Saccharomyces cerevisiae Deadenylation-dependent mRNA-decapping factor PAT1 (PAT1)

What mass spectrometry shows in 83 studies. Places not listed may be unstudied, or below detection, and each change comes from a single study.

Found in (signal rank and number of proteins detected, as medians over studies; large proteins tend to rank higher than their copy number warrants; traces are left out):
* cultured cells; #1000 of 3200 (73 studies, middle half 770 to 1300)
* colonies; #1000 of 2500 (1 study)
* meiotic cells; #1300 of 2600 (1 study)

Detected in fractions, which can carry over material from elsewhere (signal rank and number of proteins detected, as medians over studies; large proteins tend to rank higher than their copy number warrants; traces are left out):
* cultured cells, crude membranes; #320 of 3500 (1 study)
* cultured cells, carbonate-washed membranes; #380 of 2900 (1 study)
* cultured cells, chromatin; #740 of 4300 (2 studies, 650 to 830)
* cultured cells, insoluble fraction; #760 of 3300 (1 study)
* cultured cells, 1,000 g pellet; #890 of 3900 (1 study)
* cultured cells, 12,000 g pellet; #860 of 3600 (1 study)
* cultured cells, 6,000 g pellet; #910 of 4000 (1 study)
* cultured cells, 3,000 g pellet; #950 of 3900 (1 study)
* cultured cells, mitochondria; #850 of 3000 (1 study)

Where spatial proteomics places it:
* cytosol; yeast cells
* nucleus; yeast cells

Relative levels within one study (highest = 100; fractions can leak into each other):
* fractions of cultured cells: 1,000 g pellet 100, 3,000 g pellet 94, 6,000 g pellet 87, 12,000 g pellet 69, down to cytosol 12

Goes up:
* Sam37 S194E,S199E,T201E phosphomimetic mutant vs wild type, both at 37 °C — mitochondria isolated from Saccharomyces cerevisiae YPH499 cells — 1.6-fold (n=4)

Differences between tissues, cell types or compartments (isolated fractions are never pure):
* pellet vs supernatant fraction, unstressed — high-speed sedimentation fractions of cross-linked lysate of Saccharomyces cerevisiae cells expressing Myc-tagged Tpk3 — 2.3-fold higher (n=3)

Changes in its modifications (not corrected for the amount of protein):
* S246 phosphorylation (P25644): nitrogen starvation vs exponential growth, wild type — Saccharomyces cerevisiae wild-type cells grown in synthetic dextrose complete medium — 1.8-fold higher (n=6)
* S255 phosphorylation (P25644): 8 days of starvation vs exponential growth, both untreated — Saccharomyces cerevisiae cells grown in SD medium — quantified only in day 8 untreated (n=3)
* S255 phosphorylation (P25644): starvation vs exponential growth — Saccharomyces cerevisiae BY4741 cells — 12-fold higher (n=2)
* S456 phosphorylation (P25644): PKA inhibitor vs untreated, in exponential growth — Saccharomyces cerevisiae cells grown in SD medium — 4.1-fold lower (n=3)
* S456 phosphorylation (P25644): 8 days of starvation vs exponential growth, both untreated — Saccharomyces cerevisiae cells grown in SD medium — 9.9-fold lower (n=3)
* S456 phosphorylation (P25644): heat shock vs exponential growth, both untreated — Saccharomyces cerevisiae cells grown in SD medium — 6.4-fold lower (n=3)
* S457 phosphorylation (P25644): PKA inhibitor vs untreated, in exponential growth — Saccharomyces cerevisiae cells grown in SD medium — 3.1-fold lower (n=3)
* S457 phosphorylation (P25644): 8 days of starvation vs exponential growth, both untreated — Saccharomyces cerevisiae cells grown in SD medium — 6.7-fold lower (n=3)
* S457 phosphorylation (P25644): heat shock vs exponential growth, both untreated — Saccharomyces cerevisiae cells grown in SD medium — 2.1-fold lower (n=3)
* S755 phosphorylation (P25644): nocodazole mitotic arrest (90 min) vs early S-phase (30 min) after release from G1 — W303 Saccharomyces cerevisiae cells synchronized in G1 with alpha factor and released — 1.9-fold lower (n=3)
* S78 phosphorylation (P25644): rapamycin for 1 h vs untreated, in npr1 deletion cells — Saccharomyces cerevisiae cells grown in synthetic dextrose complete medium — 2.5-fold lower (n=3)
* S78 phosphorylation (P25644): nitrogen starvation vs exponential growth, wild type — Saccharomyces cerevisiae wild-type cells grown in synthetic dextrose complete medium — 3.2-fold lower (n=6)
* S78 phosphorylation (P25644): starvation vs exponential growth — Saccharomyces cerevisiae BY4741 cells — 2-fold higher (n=2)
* S9 phosphorylation (P25644): rim15 deletion vs wild type, both treated with rapamycin for 1 h — Saccharomyces cerevisiae cells grown in synthetic dextrose complete medium — 6.2-fold higher (n=3)
* S9 phosphorylation (P25644): rapamycin for 1 h vs untreated, in npr1 deletion cells — Saccharomyces cerevisiae cells grown in synthetic dextrose complete medium — 2-fold higher (n=3)
* S9 phosphorylation (P25644): nitrogen starvation vs exponential growth, wild type — Saccharomyces cerevisiae wild-type cells grown in synthetic dextrose complete medium — 3.9-fold higher (n=6)
* Y458 phosphorylation (P25644): nitrogen starvation vs exponential growth, wild type — Saccharomyces cerevisiae wild-type cells grown in synthetic dextrose complete medium — 1.7-fold lower (n=6)